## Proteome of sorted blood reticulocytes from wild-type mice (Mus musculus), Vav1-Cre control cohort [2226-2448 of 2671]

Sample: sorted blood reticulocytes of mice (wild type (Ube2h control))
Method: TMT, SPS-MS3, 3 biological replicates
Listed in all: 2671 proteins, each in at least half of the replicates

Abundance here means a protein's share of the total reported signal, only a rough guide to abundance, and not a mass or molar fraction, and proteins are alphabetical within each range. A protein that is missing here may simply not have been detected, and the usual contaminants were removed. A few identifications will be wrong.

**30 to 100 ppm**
Symbol,Accession
Acadm,P45952
Acbd6,Q9D061
Actr1b,Q8R5C5
Acy1,A0A0R4J050
Adi1,Q99JT9
Agk,Q9ESW4
Agl,F8VPN4
Ahsa2,Q8N9S3
Ahsg,P29699
Akap7,Q7TN79
Aldh4a1,Q8CHT0
Ank3,S4R2K9
Ankrd44,E9QNQ2
Arfgap3,A0A0R4J0T8
Arfip1,G5E8V9
Arhgef7,Q9ES28
Arrb1,J3QNU6
Atg5,Q99J83
Atp13a1,Q9EPE9
Babam1,Q3UI43
Babam2,Q8K3W0
Bak1,O08734
Becn1,O88597
Camsap1,A0A0A0MQE5
Ccdc93,Q7TQK5
Cdr2,P97817
Chek1,O35280
Cherp,G5E8I8
Cib1,Q9Z0F4
Cks2,P56390
Clpb,Q8CCN6
Cnnm2,Q3TWN3
Coa3,Q9D2R6
Cops7a,Q9CZ04
Cox6b1,P56391
Cyp20a1,Q8BKE6
Dennd1a,Q8K382
Dicer1,Q8R418
Dnajc5,P60904
Eif4e2,D3YUV9
Eml2,Q7TNG5
Exosc2,Q8VBV3
Exosc9,Q9JHI7
FAM120A,Q6A0A9
Fcsk,Q7TMC8
Gid4,Q9CPY6
Gphn,A0JNY3
Gramd4,Q8CB44
Gypa,P14220
Hat1,Q8BY71
Hdac6,Q9Z2V5
Hgh1,Q8C3I8
Hibadh,Q99L13
Hnrnpm,Q9D0E1
Hscb,A0A0R4J0T0
Hsd17b12,O70503
Hspbap1,Q8BK58
Hycc1,Q6P9N1
Iap,P03975
Idh3g,P70404
Ifi35,Q9D8C4
Ifit1,Q64282
Ipo13,Q8K0C1
Jak1,B1ASP2
Keap1,Q9Z2X8
Kti12,Q9D1R2
Kyat1,Q8BTY1
Lamtor3,O88653
Lancl1,O89112
Lrpap1,P55302
Mbnl3,Q8R003
Mccc2,Q3ULD5
Mcm4,P49717
Mia2,H3BJS0
Mindy1,Q76LS9
Mrps30,Q9D0G0
Myd88,P22366
Nasp,Q99MD9
Ncl,P09405
Ndufaf4,Q9D1H6
Ndufb6,Q3UIU2
Nfkb2,Q9WTK5
Nle1,Q8VEJ4
Nmd3,Q99L48
Nomo1,Q6GQT9
Npm1,Q61937
Nudt2,P56380
Nup88,Q8CEC0
Otud6b,A0A0A0MQF5
Paip1,F6Y616
Pank4,Q80YV4
Parg,O88622
Pcnp,Q6P8I4
Pdzd8,B9EJ80
Pgm1,Q9D0F9
Pgrmc2,Q80UU9
Pik3cb,Q8BTI9
Pik3r4,Q8VD65
Pip5k1a,P70182
Plbd2,Q3TCN2
Plpp1,Q61469
Polr2m,Q6P6I6
Ppfia1,B2RXQ2
Ppil1,Q9D0W5
Ppip5k2,E9Q9J4
Ppp3cb,P48453
Prkcd,P28867
Prmt3,Q922H1
Ptar1,A0A494B9V8
Ptrhd1,D3Z4S3
Purb,O35295
Pygl,Q9ET01
Qtrt1,Q9JMA2
Rab11a,P62492
Ralbp1,Q62172
Rapgef6,Q5NCJ1
Rasa1,E9PYG6
Reps1,O54916
Rit1,P70426
Rptor,A2ACM0
Rusf1,A0A0R4J0B5
Scamp2,Q9ERN0
Sec23ip,G3X928
Seh1l,Q8R2U0
Sema4b,Q62179
Septin6,Q9R1T4
Sh3kbp1,Q8R550
Slc12a4,F8WIJ0
Smg6,P61406
Sqstm1,Q64337
Srsf3,P84104
Stat6,P52633
Stx8,O88983
Stxbp2,Q64324
Susd2,Q9DBX3
Tamm41,Q3TUH1
Tapt1,Q4VBD2
Tars2,Q3UQ84
Tbc1d24,Q3UUG6
Tgfbrap1,Q3UR70
Timm17b,Q9Z0V7
Tm9sf3,Q9ET30
Tmc8,B0QZP7
Tmed4,Q8R1V4
Tmed9,Q99KF1
Tpmt,A0A0R4J018
Trappc5,Q9CQA1
Trappc6b,Q9D289
Trmt2a,E9PUQ7
Tsc1,Q9EP53
Tubgcp4,Q9D4F8
Tut4,A2A8R7
Txndc5,Q91W90
Tyw5,A2RSX7
Ubash3a,Q3V3E1
Ubqln4,Q99NB8
Uchl3,Q9JKB1
Uhrf1bp1,B2KF50
Unc45a,A0A5K1VVS7
Vps52,Q8C754
Wdr13,Q91V09
Zfyve1,Q810J8
Zmpste24,Q80W54
Znf622,Q91VY9

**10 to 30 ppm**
Gene name,Accession
Abi1,Q8CBW3
Ackr1,A0A0R4J0J4
Acp5,Q05117
Actbl2,Q8BFZ3
Adcy6,F8VQ52
Adprs,Q8CG72
Arl2,Q9D0J4
Ascc2,Q91WR3
Ate1,Q9Z2A5
Atg101,Q9D8Z6
Bltp3b,A2RSJ4
C2cd2,E9Q3C1
Ccdc186,Q8C9S4
Cep85,Q8BMK0
Cnp,P16330
Csrp1,P97315
Ctsl,P06797
Dnaaf5,B9EJR8
Ehd3,Q9QXY6
Emd,O08579
Ethe1,Q9DCM0
Exosc8,Q9D753
Faim,D3Z3C1
Fastkd2,Q922E6
Gnai3,Q9DC51
Haus4,Q8BFT2
Helz2,A2AS03
Lactb2,Q99KR3
Mpi,Q924M7
Mrpl41,Q9CQN7
Msra,Q9D6Y7
Nfx1,B1AY10
Nudt4,Q8R2U6
Pan3,Q640Q5
Phykpl,Q8R1K4
Ppp1r21,Q3TDD9
Ppt2,O35448
Pum2,Q80U58
Q8BGC1,Q8BGC1
Rac2,Q05144
Rnf181,D3YUJ1
Sik2,Q8CFH6
Slc30a1,Q60738
Smg7,Q5RJH6
Spg7,Q3ULF4
Srpra,Q9DBG7
Stam2,O88811
Tank,A2AR76
Tk1,P04184
Tor1aip2,Q8BYU6
Trappc2l,Q9JME7
Trip4,Q9QXN3
Trir,Q9D735
Tssc4,Q9JHE7
Txlng,Q8BHN1
Ube2g1,P62254
Uri1,A0A0U1RNX4
Uvrag,Q8K245
Zc3h7b,F8VPP8